## Protein content of untreated human A549 lung adenocarcinoma cells (late time-course baseline) (1 to 235 of 1887)

This is the untreated reference for an experiment following A549 lung adenocarcinoma cells over hours to days of exposure to angiotensin-(1-7). Angiotensin-(1-7) is generated from angiotensin I or II and opposes many effects of angiotensin II, acting largely through the Mas receptor. Peptides from the cell lysates were quantified with isobaric tags.

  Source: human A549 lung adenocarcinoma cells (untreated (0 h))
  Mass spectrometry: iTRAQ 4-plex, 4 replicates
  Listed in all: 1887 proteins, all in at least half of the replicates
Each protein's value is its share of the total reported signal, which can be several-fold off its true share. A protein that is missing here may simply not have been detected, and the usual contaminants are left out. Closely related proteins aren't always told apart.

  FLNA Filamin-A [P21333] | 2.1%
  PLEC Plectin [Q15149] | 1.9%
  MYH9 Myosin-9 [P35579] | 1.4%
  VIM Vimentin [P08670] | 1.1%
  ACTN4 Alpha-actinin-4 [O43707] | 1%
  ANXA2/ANXA2P2 Annexin A2 [P07355] | 1%
  HSP90AA1 Heat shock protein HSP 90-alpha [P07900] | 1%
  ACTG1 Actin, cytoplasmic 2 [P63261] | 0.9%
  FLNB Filamin-B [O75369] | 0.9%
  PKM Pyruvate kinase PKM [P14618] | 0.85%
  AHNAK Neuroblast differentiation-associated protein AHNAK [Q09666] | 0.75%
  ALDH1A1 Aldehyde dehydrogenase 1A1 [P00352] | 0.71%
  HSPA8 Heat shock cognate 71 kDa protein [P11142] | 0.7%
  ENO1 Alpha-enolase [P06733] | 0.67%
  TKT Transketolase [P29401] | 0.6%
  KRT18 Keratin, type I cytoskeletal 18 [P05783] | 0.58%
  NCL Nucleolin [P19338] | 0.56%
  LMNA Prelamin-A/C [P02545] | 0.54%
  TLN1 Talin-1 [Q9Y490] | 0.51%
  HSP90AB1 Heat shock protein HSP 90-beta [P08238] | 0.51%
  ALDOA Fructose-bisphosphate aldolase A [P04075] | 0.51%
  GAPDH Glyceraldehyde-3-phosphate dehydrogenase [P04406] | 0.5%
  P4HB Protein disulfide-isomerase [P07237] | 0.5%
  CLTC Clathrin heavy chain 1 [Q00610] | 0.5%
  SPTAN1 Spectrin alpha chain, non-erythrocytic 1 [Q13813] | 0.5%
  TPI1 Triosephosphate isomerase [P60174] | 0.48%
  MSN Moesin [P26038] | 0.47%
  VCL Vinculin [P18206] | 0.47%
  VCP Transitional endoplasmic reticulum ATPase [P55072] | 0.46%
  TPM4 Tropomyosin alpha-4 chain [P67936] | 0.45%
  FASN Fatty acid synthase [P49327] | 0.43%
  HSPA1B/HSPA1A Heat shock 70 kDa protein 1B [P0DMV9] | 0.42%
  HNRNPA2B1 Heterogeneous nuclear ribonucleoproteins A2/B1 [P22626] | 0.42%
  HSPD1 60 kDa heat shock protein, mitochondrial [P10809] | 0.41%
  ACLY ATP-citrate synthase [P53396] | 0.41%
  PGD 6-phosphogluconate dehydrogenase, decarboxylating [P52209] | 0.4%
  HSPA5 Endoplasmic reticulum chaperone BiP [P11021] | 0.4%
  HSP90B1 Endoplasmin [P14625] | 0.4%
  TUBA1B Tubulin alpha-1B chain [P68363] | 0.4%
  H1-3 Histone H1.3 [P16402] | 0.39%
  TUBB4B Tubulin beta-4B chain [P68371] | 0.39%
  EEF2 Elongation factor 2 [P13639] | 0.39%
  EEF1A1/EEF1A1P5 Elongation factor 1-alpha 1 [P68104] | 0.38%
  G6PD Glucose-6-phosphate 1-dehydrogenase [P11413] | 0.38%
  ANXA1 Annexin A1 [P04083] | 0.37%
  YWHAZ 14-3-3 protein zeta/delta [P63104] | 0.37%
  HSPA9 Stress-70 protein, mitochondrial [P38646] | 0.36%
  HSPA4 Heat shock 70 kDa protein 4 [P34932] | 0.36%
  UGDH UDP-glucose 6-dehydrogenase [O60701] | 0.35%
  EZR Ezrin [P15311] | 0.35%
  HNRNPU Heterogeneous nuclear ribonucleoprotein U [Q00839] | 0.35%
  STIP1 Stress-induced-phosphoprotein 1 [P31948] | 0.35%
  SPTBN1 Spectrin beta chain, non-erythrocytic 1 [Q01082] | 0.33%
  PGK1 Phosphoglycerate kinase 1 [P00558] | 0.33%
  LDHA L-lactate dehydrogenase A chain [P00338] | 0.32%
  PDIA3 Protein disulfide-isomerase A3 [P30101] | 0.32%
  HNRNPA1/HNRNPA1L2 Heterogeneous nuclear ribonucleoprotein A1 [P09651] | 0.31%
  LASP1 LIM and SH3 domain protein 1 [Q14847] | 0.3%
  CFL1 Cofilin-1 [P23528] | 0.29%
  GPI Glucose-6-phosphate isomerase [P06744] | 0.28%
  UBA1 Ubiquitin-like modifier-activating enzyme 1 [P22314] | 0.27%
  H4C1 Histone H4 [P62805] | 0.27%
  AKR1B10 Aldo-keto reductase family 1 member B10 [O60218] | 0.27%
  AKR1B1 Aldo-keto reductase family 1 member B1 [P15121] | 0.27%
  RPL6 Large ribosomal subunit protein eL6 [Q02878] | 0.27%
  TPM1 Tropomyosin alpha-1 chain [P09493] | 0.27%
  RAN GTP-binding nuclear protein Ran [P62826] | 0.26%
  RPS19 Small ribosomal subunit protein eS19 [P39019] | 0.26%
  IQGAP1 Ras GTPase-activating-like protein IQGAP1 [P46940] | 0.26%
  ITGB1 Integrin beta-1 [P05556] | 0.26%
  NPM1 Nucleophosmin [P06748] | 0.26%
  PPIA Peptidyl-prolyl cis-trans isomerase A [P62937] | 0.26%
  TGM2 Protein-glutamine gamma-glutamyltransferase 2 [P21980] | 0.26%
  PDIA4 Protein disulfide-isomerase A4 [P13667] | 0.25%
  DYNC1H1 Cytoplasmic dynein 1 heavy chain 1 [Q14204] | 0.25%
  RPL7A Large ribosomal subunit protein eL8 [P62424] | 0.25%
  ALDH3A1 Aldehyde dehydrogenase, dimeric NADP-preferring [P30838] | 0.25%
  HNRNPL Heterogeneous nuclear ribonucleoprotein L [P14866] | 0.24%
  H2BC4/H2BC14/H2BC15/… Histone H2B type 1-C/E/F/G/I [P62807] | 0.24%
  TMSB4X Thymosin beta-4 [P62328] | 0.24%
  LMNB1 Lamin-B1 [P20700] | 0.24%
  HNRNPM Heterogeneous nuclear ribonucleoprotein M [P52272] | 0.24%
  RBMX/RBMXL1 RNA-binding motif protein, X chromosome [P38159] | 0.24%
  AKR1C2 Aldo-keto reductase family 1 member C2 [P52895] | 0.24%
  AHCY Adenosylhomocysteinase [P23526] | 0.23%
  HNRNPK Heterogeneous nuclear ribonucleoprotein K [P61978] | 0.23%
  PRDX1 Peroxiredoxin-1 [Q06830] | 0.23%
  PFN1 Profilin-1 [P07737] | 0.23%
  LRPPRC Leucine-rich PPR motif-containing protein, mitochondrial [P42704] | 0.23%
  MTHFD1 C-1-tetrahydrofolate synthase, cytoplasmic [P11586] | 0.22%
  CALR Calreticulin [P27797] | 0.22%
  MDH2 Malate dehydrogenase, mitochondrial [P40926] | 0.22%
  NME2 Nucleoside diphosphate kinase B [P22392] | 0.22%
  TAGLN2 Transgelin-2 [P37802] | 0.22%
  CCT2 T-complex protein 1 subunit beta [P78371] | 0.22%
  MYOF Myoferlin [Q9NZM1] | 0.21%
  RPS3A Small ribosomal subunit protein eS1 [P61247] | 0.2%
  RPS8 Small ribosomal subunit protein eS8 [P62241] | 0.2%
  STMN1 Stathmin [P16949] | 0.2%
  SND1 Staphylococcal nuclease domain-containing protein 1 [Q7KZF4] | 0.2%
  XRCC6 X-ray repair cross-complementing protein 6 [P12956] | 0.2%
  RPL4 Large ribosomal subunit protein uL4 [P36578] | 0.2%
  ANXA5 Annexin A5 [P08758] | 0.2%
  TALDO1 Transaldolase [P37837] | 0.2%
  LDHB L-lactate dehydrogenase B chain [P07195] | 0.2%
  CKAP4 Cytoskeleton-associated protein 4 [Q07065] | 0.19%
  HSPB1 Heat shock protein beta-1 [P04792] | 0.19%
  ACTN1 Alpha-actinin-1 [P12814] | 0.19%
  ATP5F1A ATP synthase F(1) complex subunit alpha, mitochondrial [P25705] | 0.19%
  NQO1 NAD(P)H dehydrogenase [quinone] 1 [P15559] | 0.19%
  CCT8 T-complex protein 1 subunit theta [P50990] | 0.19%
  HMGB1/HMGB1P1 High mobility group protein B1 [P09429] | 0.19%
  RPS5 Small ribosomal subunit protein uS7 [P46782] | 0.18%
  LGALS1 Galectin-1 [P09382] | 0.18%
  TUFM Elongation factor Tu, mitochondrial [P49411] | 0.18%
  PRKDC DNA-dependent protein kinase catalytic subunit [P78527] | 0.18%
  RPL13 Large ribosomal subunit protein eL13 [P26373] | 0.18%
  EEF1G Elongation factor 1-gamma [P26641] | 0.18%
  IMMT MICOS complex subunit MIC60 [Q16891] | 0.18%
  RPL23A Large ribosomal subunit protein uL23 [P62750] | 0.18%
  RPS3 Small ribosomal subunit protein uS3 [P23396] | 0.18%
  CTTN Src substrate cortactin [Q14247] | 0.17%
  CCT4 T-complex protein 1 subunit delta [P50991] | 0.17%
  NOLC1 Nucleolar and coiled-body phosphoprotein 1 [Q14978] | 0.17%
  PDCD6IP Programmed cell death 6-interacting protein [Q8WUM4] | 0.17%
  PHB1 Prohibitin 1 [P35232] | 0.17%
  YWHAQ 14-3-3 protein theta [P27348] | 0.17%
  MAP4 Microtubule-associated protein 4 [P27816] | 0.17%
  CANX Calnexin [P27824] | 0.17%
  HSPH1 Heat shock protein 105 kDa [Q92598] | 0.17%
  EPRS1 Bifunctional glutamate/proline--tRNA ligase [P07814] | 0.16%
  PPIB Peptidyl-prolyl cis-trans isomerase B [P23284] | 0.16%
  ATP2A2 Sarcoplasmic/endoplasmic reticulum calcium ATPase 2 [P16615] | 0.16%
  RPL35 Large ribosomal subunit protein uL29 [P42766] | 0.16%
  RNH1 Ribonuclease inhibitor [P13489] | 0.16%
  SERBP1 SERPINE1 mRNA-binding protein 1 [Q8NC51] | 0.15%
  CCT5 T-complex protein 1 subunit epsilon [P48643] | 0.15%
  KTN1 Kinectin [Q86UP2] | 0.15%
  DHX9 ATP-dependent RNA helicase A [Q08211] | 0.15%
  H2AX Histone H2AX [P16104] | 0.15%
  MDH1 Malate dehydrogenase, cytoplasmic [P40925] | 0.15%
  AARS1 Alanine--tRNA ligase, cytoplasmic [P49588] | 0.15%
  PABPC1 Polyadenylate-binding protein 1 [P11940] | 0.15%
  TCP1 T-complex protein 1 subunit alpha [P17987] | 0.15%
  RRBP1 Ribosome-binding protein 1 [Q9P2E9] | 0.15%
  PARP1 Poly [ADP-ribose] polymerase 1 [P09874] | 0.15%
  PTBP1 Polypyrimidine tract-binding protein 1 [P26599] | 0.15%
  ANXA4 Annexin A4 [P09525] | 0.15%
  DNAJA1 DnaJ homolog subfamily A member 1 [P31689] | 0.14%
  PFKP ATP-dependent 6-phosphofructokinase, platelet type [Q01813] | 0.14%
  ECH1 Delta(3,5)-Delta(2,4)-dienoyl-CoA isomerase, mitochondrial [Q13011] | 0.14%
  YWHAE 14-3-3 protein epsilon [P62258] | 0.14%
  RPL26 Large ribosomal subunit protein uL24 [P61254] | 0.14%
  PDIA6 Protein disulfide-isomerase A6 [Q15084] | 0.14%
  RPS11 Small ribosomal subunit protein uS17 [P62280] | 0.14%
  RPL28 Large ribosomal subunit protein eL28 [P46779] | 0.14%
  HNRNPC/HNRNPCL1/HNRNPCL2/… Heterogeneous nuclear ribonucleoproteins C1/C2 [P07910] | 0.14%
  MATR3 Matrin-3 [P43243] | 0.14%
  SYNCRIP Heterogeneous nuclear ribonucleoprotein Q [O60506] | 0.14%
  PSME1 Proteasome activator complex subunit 1 [Q06323] | 0.14%
  KHSRP Far upstream element-binding protein 2 [Q92945] | 0.14%
  PCBP1 Poly(rC)-binding protein 1 [Q15365] | 0.14%
  PPP2R1A Serine/threonine-protein phosphatase 2A 65 kDa regulatory subunit A alpha isoform [P30153] | 0.14%
  SRSF1 Serine/arginine-rich splicing factor 1 [Q07955] | 0.14%
  HNRNPD Heterogeneous nuclear ribonucleoprotein D0 [Q14103] | 0.14%
  S100A11 Protein S100-A11 [P31949] | 0.14%
  GOT2 Aspartate aminotransferase, mitochondrial [P00505] | 0.14%
  H2AC14/H2AC12/H2AJ/… Histone H2A type 1-J [Q99878] | 0.13%
  RACK1 Small ribosomal subunit protein RACK1 [P63244] | 0.13%
  PYGB Glycogen phosphorylase, brain form [P11216] | 0.13%
  HSPA2 Heat shock-related 70 kDa protein 2 [P54652] | 0.13%
  RPS4X Small ribosomal subunit protein eS4, X isoform [P62701] | 0.13%
  PLS3 Plastin-3 [P13797] | 0.13%
  HSPE1 10 kDa heat shock protein, mitochondrial [P61604] | 0.13%
  MAP1B Microtubule-associated protein 1B [P46821] | 0.13%
  WDR1 WD repeat-containing protein 1 [O75083] | 0.13%
  RPS2 Small ribosomal subunit protein uS5 [P15880] | 0.13%
  RPLP2 Large ribosomal subunit protein P2 [P05387] | 0.13%
  RPL12 Large ribosomal subunit protein uL11 [P30050] | 0.13%
  DDX5 Probable ATP-dependent RNA helicase DDX5 [P17844] | 0.13%
  RPL5 Large ribosomal subunit protein uL18 [P46777] | 0.13%
  TXN Thioredoxin [P10599] | 0.13%
  APEX1 DNA repair nuclease/redox regulator APEX1 [P27695] | 0.13%
  CCT3 T-complex protein 1 subunit gamma [P49368] | 0.13%
  KPNB1 Importin subunit beta-1 [Q14974] | 0.13%
  RPS6 Small ribosomal subunit protein eS6 [P62753] | 0.13%
  PHB2 Prohibitin-2 [Q99623] | 0.13%
  PCNA Proliferating cell nuclear antigen [P12004] | 0.12%
  RPL17 Large ribosomal subunit protein uL22 [P18621] | 0.12%
  RPS9 Small ribosomal subunit protein uS4 [P46781] | 0.12%
  PSAP Prosaposin [P07602] | 0.12%
  ACO1 Cytoplasmic aconitate hydratase [P21399] | 0.12%
  H3C1/H3C15/H3-5 Histone H3.1 [P68431] | 0.12%
  SFPQ Splicing factor, proline- and glutamine-rich [P23246] | 0.12%
  SLC3A2 Amino acid transporter heavy chain SLC3A2 [P08195] | 0.12%
  CCT7 T-complex protein 1 subunit eta [Q99832] | 0.12%
  CSE1L Exportin-2 [P55060] | 0.12%
  HNRNPH1 Heterogeneous nuclear ribonucleoprotein H [P31943] | 0.12%
  S100A4 Protein S100-A4 [P26447] | 0.12%
  FSCN1 Fascin [Q16658] | 0.12%
  EIF5A Eukaryotic translation initiation factor 5A-1 [P63241] | 0.12%
  ANP32A Acidic leucine-rich nuclear phosphoprotein 32 family member A [P39687] | 0.12%
  RSL1D1 Ribosomal L1 domain-containing protein 1 [O76021] | 0.12%
  ANP32B Acidic leucine-rich nuclear phosphoprotein 32 family member B [Q92688] | 0.12%
  PRKCSH Glucosidase 2 subunit beta [P14314] | 0.11%
  RANBP1 Ran-specific GTPase-activating protein [P43487] | 0.11%
  TBCB Tubulin-folding cofactor B [Q99426] | 0.11%
  DSTN Destrin [P60981] | 0.11%
  PA2G4 Proliferation-associated protein 2G4 [Q9UQ80] | 0.11%
  MYH10 Myosin-10 [P35580] | 0.11%
  PARK7 Parkinson disease protein 7 [Q99497] | 0.11%
  COTL1 Coactosin-like protein [Q14019] | 0.11%
  RPS18 Small ribosomal subunit protein uS13 [P62269] | 0.11%
  RPL15 Large ribosomal subunit protein eL15 [P61313] | 0.11%
  TUBB Tubulin beta chain [P07437] | 0.11%
  RPL3 Large ribosomal subunit protein uL3 [P39023] | 0.11%
  ETFA Electron transfer flavoprotein subunit alpha, mitochondrial [P13804] | 0.11%
  NSFL1C NSFL1 cofactor p47 [Q9UNZ2] | 0.11%
  RPN1 Dolichyl-diphosphooligosaccharide--protein glycosyltransferase subunit 1 [P04843] | 0.11%
  LRRC59 Leucine-rich repeat-containing protein 59 [Q96AG4] | 0.11%
  IMPDH2 Inosine-5'-monophosphate dehydrogenase 2 [P12268] | 0.11%
  NUMA1 Nuclear mitotic apparatus protein 1 [Q14980] | 0.11%
  RPS7 Small ribosomal subunit protein eS7 [P62081] | 0.11%
  XRCC5 X-ray repair cross-complementing protein 5 [P13010] | 0.11%
  RPS12 Small ribosomal subunit protein eS12 [P25398] | 0.11%
  PGAM1 Phosphoglycerate mutase 1 [P18669] | 0.11%
  UCHL1 Ubiquitin carboxyl-terminal hydrolase isozyme L1 [P09936] | 0.11%
  RARS1 Arginine--tRNA ligase, cytoplasmic [P54136] | 0.11%
  RPLP0/RPLP0P6 Large ribosomal subunit protein uL10 [P05388] | 0.11%
  VDAC1 Non-selective voltage-gated ion channel VDAC1 [P21796] | 0.11%
  CAVIN1 Caveolae-associated protein 1 [Q6NZI2] | 0.11%
  NAP1L1 Nucleosome assembly protein 1-like 1 [P55209] | 0.1%
  PLIN3 Perilipin-3 [O60664] | 0.1%
  DPYSL2 Dihydropyrimidinase-related protein 2 [Q16555] | 0.1%
  HADHA Trifunctional enzyme subunit alpha, mitochondrial [P40939] | 0.1%

Filamin A, plectin and myosin-9 lead the list, followed by vimentin, annexin A2, heat shock protein 90 and glycolytic enzymes. Pentose phosphate pathway enzymes (transketolase, 6-phosphogluconate dehydrogenase and glucose-6-phosphate dehydrogenase) and aldehyde dehydrogenase 1A1 rank high, fitting the strong antioxidant programme of A549 cells, which carry an inactivating KEAP1 mutation.